== Arabidopsis thaliana RNU1 (U1 small nuclear ribonucleoprotein 70 kDa) ==

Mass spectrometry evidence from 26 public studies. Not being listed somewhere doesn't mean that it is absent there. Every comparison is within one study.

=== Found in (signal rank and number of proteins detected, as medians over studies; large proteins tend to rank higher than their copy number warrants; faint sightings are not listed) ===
- embryo [#670 of 1900 (1 study)]
- seed [#1900 of 7800 (1 study)]
- shoot [#1500 of 4400 (3 studies, 940 to 4200)]
- mature pollen [#1600 of 3700 (1 study)]
- cell suspension culture [#2100 of 4800 (1 study)]
- cultured cells [#2200 of 4700 (2 studies, 1900 to 2600)]
- whole plant [#3100 of 6500 (3 studies, 1500 to 4500)]
- seedling [#2800 of 5000 (7 studies, 1400 to 3000)]
- root [#3700 of 6600 (5 studies, 1500 to 4400)]

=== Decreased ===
- Arabidopsis thaliana plants | nitrogen starvation vs control with nitrogen, in atg5 knockout | 1.6× (n=4)
- Arabidopsis thaliana plants | nitrogen starvation vs control with nitrogen, in atg7 knockout | 3× (n=4)
- Arabidopsis thaliana plants | nitrogen starvation vs control with nitrogen, in atg8 nine-gene mutant | 2.7× (n=4)

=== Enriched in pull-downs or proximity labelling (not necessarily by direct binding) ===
- pull-downs with beads from nucleoplasmic protein extract of Arabidopsis thaliana | AtGRP7 RNA-bait pull-down vs empty beads | 5.4× (n=4)
- streptavidin pull-downs from biotin-treated 7-day-old Arabidopsis thaliana seedlings | GBPL3-TurboID-3HA pull-down vs wild-type control pull-down | quantified only in GBPL3 bait (n=2)
- formaldehyde-crosslinked seedlings of Arabidopsis thaliana, snRNA pull-downs with biotinylated antisense oligonucleotides | U1 snRNA pull-down vs lacZ control oligonucleotide | quantified only in U1 snRNA (n=3)
- streptavidin pull-downs from 10-day-old Arabidopsis thaliana seedlings | ACINUS-TurboID vs TurboID-YFP control | 8.6× (n=3)
- streptavidin pull-downs from 10-day-old Arabidopsis thaliana seedlings | PININ-TurboID vs TurboID-YFP control | 6.4× (n=3)
- streptavidin pull-downs from 10-day-old Arabidopsis thaliana seedlings | SR45-TurboID vs TurboID-YFP control | 18× (n=3)
- streptavidin pull-downs from biotin-treated Arabidopsis thaliana seedlings expressing TurboID fusions | RSB-TurboID pull-down vs YFP-TurboID control | 6.6× (n=3)